## Protein changes in human gingival fibroblasts 36 hours after HSV-1 infection (1 to 149 of 597)

Human gingival fibroblasts in culture were infected with herpes simplex virus type 1 (HSV-1). Their whole-cell proteome at 36 h was compared with that at 0 h by data-independent acquisition mass spectrometry. HSV-1 is a DNA virus that infects the oral mucosa. Infected and neighbouring cells respond with interferon signalling and inflammatory cytokines.

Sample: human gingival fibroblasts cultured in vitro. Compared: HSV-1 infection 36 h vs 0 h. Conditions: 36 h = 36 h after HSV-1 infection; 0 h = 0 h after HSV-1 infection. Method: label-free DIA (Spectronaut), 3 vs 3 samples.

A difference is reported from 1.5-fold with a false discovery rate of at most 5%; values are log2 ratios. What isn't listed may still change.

Of 5202 proteins tested, 257 were higher and 340 lower in “36 h” than in “0 h”.

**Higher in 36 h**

| id | protein id | name | log2 ratio | consistent replicates | q |
| --- | --- | --- | --- | --- | --- |
| MX1 | P20591 | Interferon-induced GTP-binding protein Mx1 | +5.5 | 3/3 | 4e-09 |
| IFIT2 | P09913 | Interferon-induced protein with tetratricopeptide repeats 2 | +5.2 | 3/3 | 9e-08 |
| IFIT1 | P09914 | Antiviral innate immune response effector IFIT1 | +4.8 | 3/3 | 4e-07 |
| TFPI2 | P48307 | Tissue factor pathway inhibitor 2 | +4.7 | 3/3 | 1e-05 |
| IFIT3 | O14879 | Interferon-induced protein with tetratricopeptide repeats 3 | +4.5 | 3/3 | 2e-07 |
| ISG15 | P05161 | Ubiquitin-like protein ISG15 | +4.4 | 3/3 | 4e-08 |
| MB2 | Q9HC85 | Metastasis related protein | +3.8 | 3/3 | 0.0002 |
| PTGS2 | P35354 | Prostaglandin G/H synthase 2 | +3.7 | 3/3 | 3e-06 |
| OASL | Q15646 | 2'-5'-oligoadenylate synthase-like protein | +3.7 | 3/3 | 0.0004 |
| CXCL8 | C9J4T6 | Multifunctional fusion protein | +3.6 | 3/3 | 0.0001 |
| CXCL1 | P09341 | Growth-regulated alpha protein | +3.5 | 3/3 | 8e-06 |
| CMPK2 | Q5EBM0 | UMP-CMP kinase 2, mitochondrial | +3.3 | 3/3 | 0.0001 |
| ISG20 | Q96AZ6 | Interferon-stimulated gene 20 kDa protein | +3.1 | 3/3 | 4e-08 |
| RIGI | O95786 | Antiviral innate immune response receptor RIG-I | +3.0 | 3/3 | 4e-08 |
| TNFAIP6 | P98066 | Tumor necrosis factor-inducible gene 6 protein | +3.0 | 3/3 | 5e-08 |
| A8K3J8 | A8K3J8 | GTP-binding protein | +2.8 | 3/3 | 3e-06 |
| H1-2 | P16403 | Histone H1.2 | +2.8 | 3/3 | 8e-05 |
| ICAM1 | P05362 | Intercellular adhesion molecule 1 | +2.7 | 3/3 | 5e-08 |
| RSAD2 | Q8WXG1 | S-adenosylmethionine-dependent nucleotide dehydratase RSAD2 | +2.7 | 3/3 | 0.0007 |
| B4DYN8 | B4DYN8 | Interferon-induced protein 44 | +2.6 | 3/3 | 6e-06 |
| NMES1 | Q9C002 | Normal mucosa of esophagus-specific gene 1 protein | +2.6 | 3/3 | 0.0002 |
| WARS1 | P23381 | Tryptophan--tRNA ligase, cytoplasmic | +2.5 | 3/3 | 2e-08 |
| OAS2 | A0A087X0V5 | 2'-5' oligoadenylate synthase | +2.5 | 3/3 | 5e-08 |
| TNFAIP3 | D3TTZ3 | Ubiquitinyl hydrolase 1 | +2.4 | 3/3 | 4e-08 |
| SLC15A3 | A0A7P0T8B5 | Solute carrier family 15 member 3 | +2.3 | 3/3 | 3e-06 |
| HELZ2 | Q9BYK8 | 3'-5' exoribonuclease HELZ2 | +2.3 | 3/3 | 4e-06 |
| B2R7Y0 | B2R7Y0 | cDNA, FLJ93654, highly similar to Homo sapiens serpin peptidase inhibitor, clade B (ovalbumin), member 2 (SERPINB2), mRNA | +2.2 | 3/3 | 4e-08 |
| PLSCR1 | C9J7K9 | Phospholipid scramblase | +2.0 | 3/3 | 2e-07 |
| GBP1 | P32455 | Guanylate-binding protein 1 | +2.0 | 3/3 | 4e-08 |
| IL7R | P16871 | Interleukin-7 receptor subunit alpha | +1.9 | 3/3 | 3e-06 |
| IL6 | A0A8Q3SJL1 | Interleukin-6 | +1.8 | 3/3 | 3e-06 |
| MTFMT | Q96DP5 | Methionyl-tRNA formyltransferase, mitochondrial | +1.8 | 3/3 | 9e-05 |
| ZC3HAV1 | Q7Z2W4 | Zinc finger CCCH-type antiviral protein 1 | +1.7 | 3/3 | 6e-08 |
| ADAMTS4 | O75173 | A disintegrin and metalloproteinase with thrombospondin motifs 4 | +1.7 | 3/3 | 1e-06 |
| PLEKHA4 | Q9H4M7 | Pleckstrin homology domain-containing family A member 4 | +1.6 | 3/3 | 7e-05 |
| GPC4 | O75487 | Glypican-4 | +1.6 | 3/3 | 9e-05 |
| HLA-F | P30511 | HLA class I histocompatibility antigen, alpha chain F | +1.5 | 3/3 | 4e-05 |
| THEMIS2 | Q5TEJ8 | Protein THEMIS2 | +1.5 | 3/3 | 4e-05 |
| A0A6G9EL94 | A0A6G9EL94 | COL4A1s | +1.5 | 3/3 | 4e-05 |
| NAMPT | A0A7P0T9I9 | Nicotinamide phosphoribosyltransferase | +1.4 | 3/3 | 2e-07 |
| IGFBP3 | A6XND0 | Insulin-like growth factor-binding protein 3 | +1.4 | 3/3 | 0.002 |
| PFKFB3 | A0A1W2PR17 | 6-phosphofructo-2-kinase/fructose-2,6-biphosphatase 3 | +1.4 | 3/3 | 2e-06 |
| B2RBL3 | B2RBL3 | Thymidine phosphorylase | +1.4 | 3/3 | 2e-07 |
| B3KUP5 | B3KUP5 | cDNA FLJ40350 fis, clone TESTI2033441, highly similar to Probable ATP-dependent helicase LGP2 | +1.4 | 3/3 | 0.0002 |
| B4DTY9 | B4DTY9 | Integrin beta | +1.4 | 3/3 | 7e-06 |
| A8KA76 | A8KA76 | RNA helicase | +1.3 | 3/3 | 0.0002 |
| DDX60 | A0A7P0T8Y0 | RNA helicase | +1.3 | 3/3 | 2e-06 |
| OTUD7B | Q6GQQ9 | OTU domain-containing protein 7B | +1.3 | 3/3 | 0.0004 |
| GOLT1B | Q9Y3E0 | Vesicle transport protein GOT1B | +1.3 | 3/3 | 2e-06 |
| SECTM | A0A348GSH9 | Protein K-12 | +1.3 | 3/3 | 0.0001 |
| FGF2 | D9ZGF5 | Fibroblast growth factor | +1.3 | 3/3 | 2e-06 |
| A0A1V0E3W5 | A0A1V0E3W5 | Antigen peptide transporter 1 | +1.3 | 3/3 | 3e-07 |
| A6NGH2 | A6NGH2 | Sodium/potassium-transporting ATPase subunit beta | +1.3 | 3/3 | 1e-06 |
| RBM42 | K7EP90 | RNA-binding protein 42 | +1.3 | 3/3 | 0.0001 |
| APOL2 | Q9BQE5 | Apolipoprotein L2 | +1.3 | 3/3 | 3e-07 |
| TAPBP | A0A0A0MSV9 | Tapasin | +1.3 | 3/3 | 2e-06 |
| A0A384NL29 | A0A384NL29 | Superoxide dismutase | +1.2 | 3/3 | 3e-07 |
| HERC5 | Q9UII4 | E3 ISG15--protein ligase HERC5 | +1.2 | 3/3 | 8e-05 |
| CD55 | A0A172WBW8 | Complement decay-accelerating factor | +1.2 | 3/3 | 2e-05 |
| ITPRIP | Q8IWB1 | Inositol 1,4,5-trisphosphate receptor-interacting protein | +1.2 | 3/3 | 3e-06 |
| A8K669 | A8K669 | Legumain | +1.2 | 3/3 | 0.02 |
| HMGN2 | P05204 | Non-histone chromosomal protein HMG-17 | +1.2 | 3/3 | 0.0003 |
| PHLDA2 | Q53GA4 | Pleckstrin homology-like domain family A member 2 | +1.2 | 3/3 | 3e-06 |
| SLC39A14 | A0A0S2Z534 | Metal cation symporter ZIP14 | +1.2 | 3/3 | 4e-05 |
| B2R8N1 | B2R8N1 | COP9 signalosome complex subunit 8 | +1.2 | 3/3 | 0.003 |
| SERPINB9 | P50453 | Serpin B9 | +1.1 | 3/3 | 2e-05 |
| SIN3B | M0QYC5 | SIN3 transcription regulator family member B | +1.1 | 3/3 | 0.05 |
| HLA-C | P10321 | HLA class I histocompatibility antigen, C alpha chain | +1.1 | 3/3 | 4e-06 |
| HMGA2 | F5H2A4 | High mobility group AT-hook 2 | +1.1 | 3/3 | 0.004 |
| RNF149 | Q8NC42 | E3 ubiquitin-protein ligase RNF149 | +1.1 | 3/3 | 8e-06 |

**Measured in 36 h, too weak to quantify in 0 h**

| gene or accession | protein id | protein | replicates detected |
| --- | --- | --- | --- |
| CXCL10 | P02778 | C-X-C motif chemokine 10 | 3/3 |
| CXCL11 | O14625 | C-X-C motif chemokine 11 | 3/3 |
| CCL20 | P78556 | C-C motif chemokine 20 | 3/3 |
| CXCL5 | P42830 | C-X-C motif chemokine 5 | 3/3 |
| NUP210 | Q8TEM1 | Nuclear pore membrane glycoprotein 210 | 3/3 |
| ARHGAP27 | A0A0G2JNY3 | Rho GTPase-activating protein 27 | 3/3 |
| B2R880 | B2R880 | ADP-ribosyl cyclase/cyclic ADP-ribose hydrolase 1 | 3/3 |
| RTP4 | Q96DX8 | Receptor-transporting protein 4 | 3/3 |
| NPNT | D6RH31 | Nephronectin | 3/3 |
| TNFSF10 | P50591 | Tumor necrosis factor ligand superfamily member 10 | 3/3 |

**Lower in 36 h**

| gene or accession | accession | protein name | log2 ratio | consistent replicates | q |
| --- | --- | --- | --- | --- | --- |
| CDC42EP4 | Q9H3Q1 | Cdc42 effector protein 4 | -4.6 | 3/3 | 3e-05 |
| ASF1A | Q9Y294 | Histone chaperone ASF1A | -2.3 | 3/3 | 0.004 |
| CDC42EP3 | C9JEZ4 | CDC42 effector protein 3 | -2.3 | 3/3 | 9e-06 |
| SELENOH | Q8IZQ5 | Selenoprotein H | -2.3 | 3/3 | 3e-05 |
| C19orf47 | A0A804HLH2 | Chromosome 19 open reading frame 47 | -2.2 | 3/3 | 5e-05 |
| ATP6V0C | H3BNI4 | V-type proton ATPase proteolipid subunit | -2.2 | 3/3 | 0.03 |
| SCD | O00767 | Stearoyl-CoA desaturase | -2.1 | 3/3 | 4e-07 |
| PDE6D | B8ZZK5 | Phosphodiesterase 6D | -2.1 | 3/3 | 1e-05 |
| COL1A2 | A0A384MDU2 | Collagen, type I, alpha 2, isoform CRA_c | -2.0 | 3/3 | 4e-08 |
| FADS2 | O95864 | Acyl-CoA 6-desaturase | -2.0 | 3/3 | 5e-08 |
| MXRA8 | Q9BRK3 | Matrix remodeling-associated protein 8 | -1.9 | 3/3 | 5e-08 |
| AKR1B10 | O60218 | Aldo-keto reductase family 1 member B10 | -1.9 | 3/3 | 0.02 |
| B4DP77 | B4DP77 | 28S ribosomal protein S10, mitochondrial | -1.9 | 3/3 | 3e-05 |
| PSMG4 | D6RB92 | Proteasome assembly chaperone 4 | -1.9 | 3/3 | 0.002 |
| KIF20A | O95235 | Kinesin-like protein KIF20A | -1.9 | 3/3 | 0.0002 |
| APBB2 | A0A0S2Z3A0 | Amyloid beta protein-binding family B member 2 isoform 1 | -1.7 | 3/3 | 2e-05 |
| RYBP | Q8N488 | RING1 and YY1-binding protein | -1.7 | 3/3 | 0.0001 |
| COL1A1 | P02452 | Collagen alpha-1(I) chain | -1.7 | 3/3 | 6e-08 |
| AOC3 | Q16853 | Amine oxidase [copper-containing] 3 | -1.6 | 3/3 | 2e-07 |
| B2R4N3 | B2R4N3 | Ubiquitin-like protein 5 | -1.5 | 3/3 | 9e-08 |
| B3KWN0 | B3KWN0 | cDNA FLJ43389 fis, clone OCBBF2007068, highly similar to Ankyrin repeat domain-containing protein 52 | -1.5 | 3/3 | 0.0002 |
| DNAJB7 | Q7Z6W7 | DnaJ homolog subfamily B member 7 | -1.5 | 3/3 | 0.0007 |
| RRM1 | P23921 | Ribonucleoside-diphosphate reductase large subunit | -1.5 | 3/3 | 3e-07 |
| FBLN1 | P23142 | Fibulin-1 | -1.4 | 3/3 | 2e-07 |
| B4DFW1 | B4DFW1 | CCN family member 3 | -1.4 | 3/3 | 4e-05 |
| A8K4A5 | A8K4A5 | Atrial natriuretic peptide receptor 3 | -1.4 | 2/2 | 0.01 |
| B2R6E2 | B2R6E2 | Programmed cell death protein 4 | -1.4 | 3/3 | 9e-06 |
| CTHRC1 | Q96CG8 | Collagen triple helix repeat-containing protein 1 | -1.4 | 3/3 | 6e-06 |
| PRRX1 | G3V2N3 | Paired related homeobox 1 | -1.4 | 3/3 | 4e-07 |
| COMMD6 | Q7Z4G1 | COMM domain-containing protein 6 | -1.4 | 3/3 | 1e-05 |
| DDX56 | G3V0G3 | RNA helicase | -1.4 | 3/3 | 6e-05 |
| COL12A1 | D6RGG3 | Collagen alpha-1(XII) chain | -1.4 | 3/3 | 2e-07 |
| CD248 | Q9HCU0 | Endosialin | -1.3 | 3/3 | 1e-06 |
| B2RCQ6 | B2RCQ6 | Betaine--homocysteine S-methyltransferase 1 | -1.3 | 3/3 | 0.0003 |
| PDGFRA | P16234 | Platelet-derived growth factor receptor alpha | -1.3 | 3/3 | 1e-06 |
| B4DGT4 | B4DGT4 | Histone deacetylase | -1.3 | 3/3 | 0.0003 |
| B4DDJ6 | B4DDJ6 | cDNA FLJ59838 | -1.2 | 3/3 | 0.0001 |
| UHRF1 | A0A087WTW0 | RING-type E3 ubiquitin transferase | -1.2 | 3/3 | 8e-05 |
| ADI1 | Q9BV57 | Acireductone dioxygenase | -1.2 | 3/3 | 2e-06 |
| B2R950 | B2R950 | cDNA, FLJ94213, highly similar to Homo sapiens pregnancy-zone protein (PZP), mRNA | -1.2 | 3/3 | 3e-07 |
| A8K9A5 | A8K9A5 | Thymidylate synthase | -1.2 | 3/3 | 0.0001 |
| PODN | A0A669KB13 | Podocan | -1.2 | 3/3 | 5e-05 |
| B5FX47 | B5FX47 | 4-hydroxyphenylpyruvate dioxygenase | -1.2 | 3/3 | 0.0001 |
| METTL2A | Q96IZ6 | tRNA N(3)-cytidine methyltransferase METTL2A | -1.2 | 3/3 | 0.0002 |
| RTL8C | A6ZKI3 | Retrotransposon Gag-like protein 8C | -1.2 | 3/3 | 0.0001 |
| FABP1 | A8MW49 | Fatty acid-binding protein, liver | -1.2 | 3/3 | 3e-05 |
| GLG1 | Q92896 | Golgi apparatus protein 1 | -1.1 | 3/3 | 9e-07 |
| ACTB | A0A6Q8PGD7 | Actin beta | -1.1 | 3/3 | 0.0001 |
| B4DPP8 | B4DPP8 | cDNA FLJ53075, highly similar to Kininogen-1 | -1.1 | 3/3 | 0.005 |
| PROS1 | A0A0S2Z4L3 | Vitamin K-dependent protein S | -1.1 | 3/3 | 1e-05 |
| MRTFA | A0A087WU73 | Myocardin related transcription factor A | -1.1 | 3/3 | 0.005 |
| PPT1 | A0A286YFF7 | Palmitoyl-protein thioesterase 1 | -1.1 | 3/3 | 0.0007 |
| DHRS3 | O75911 | Short-chain dehydrogenase/reductase 3 | -1.1 | 3/3 | 1e-05 |
| RCL1 | Q9Y2P8 | RNA 3'-terminal phosphate cyclase-like protein | -1.1 | 3/3 | 8e-05 |
| SSNA1 | O43805 | Microtubule nucleation factor SSNA1 | -1.1 | 3/3 | 0.001 |
| CXCL12 | P48061 | Stromal cell-derived factor 1 | -1.1 | 3/3 | 3e-06 |
| PCOLCE | Q15113 | Procollagen C-endopeptidase enhancer 1 | -1.1 | 3/3 | 1e-06 |
| DPYS | Q14117 | Dihydropyrimidinase | -1.1 | 3/3 | 8e-06 |
| XRCC5 | P13010 | X-ray repair cross-complementing protein 5 | -1.1 | 3/3 | 6e-07 |
| PDGFRB | P09619 | Platelet-derived growth factor receptor beta | -1.1 | 3/3 | 6e-07 |
| CYP1B1 | Q16678 | Cytochrome P450 1B1 | -1.1 | 3/3 | 1e-06 |
| MKKS | Q9HB66 | Alternative protein MKKS | -1.1 | 3/3 | 0.0002 |
| FBN2 | P35556 | Fibrillin-2 | -1.1 | 3/3 | 9e-07 |
| B4E2I9 | B4E2I9 | Semaphorin-3C | -1.1 | 3/3 | 2e-05 |
| A0A3G1HEF1 | A0A3G1HEF1 | Thyroxine-binding globulin | -1.0 | 3/3 | 6e-05 |
| PUDP | Q08623 | Pseudouridine-5'-phosphatase | -1.0 | 3/3 | 0.0001 |
| CTSK | A0A7I2V4B6 | Cathepsin K | -1.0 | 3/3 | 8e-07 |
| DDX27 | Q96GQ7 | Probable ATP-dependent RNA helicase DDX27 | -1.0 | 3/3 | 9e-07 |
| ZMAT2 | Q96NC0 | Zinc finger matrin-type protein 2 | -1.0 | 3/3 | 0.003 |

The largest increases are interferon-stimulated antiviral proteins (MX1, IFIT1, IFIT2, IFIT3, ISG15, OASL, RSAD2, RIG-I) alongside inflammatory mediators such as PTGS2, CXCL8, CXCL1, ICAM1 and TNFAIP3. The chemokines CXCL10, CXCL11, CXCL5 and CCL20 were not detected at baseline. Type I collagen and the lipid desaturases SCD and FADS2 fall. The comparison is with the 0 h sample, so effects of time in culture are not separated from infection.